Title: Sus scrofa XP_020947137.1 (SUN domain-containing protein 2 isoform X1)

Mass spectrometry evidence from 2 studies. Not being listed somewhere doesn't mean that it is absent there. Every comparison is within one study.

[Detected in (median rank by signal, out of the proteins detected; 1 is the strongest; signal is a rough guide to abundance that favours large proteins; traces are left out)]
- muscle satellite cells	#1300 of 2700 (1 study)
- skeletal muscle (thigh)	#1200 of 1700 (1 study)

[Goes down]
- differentiated vs proliferating, DMD, in satellite cells isolated from skeletal muscle of 3-day-old pigs and expanded in culture: 2× (n=4)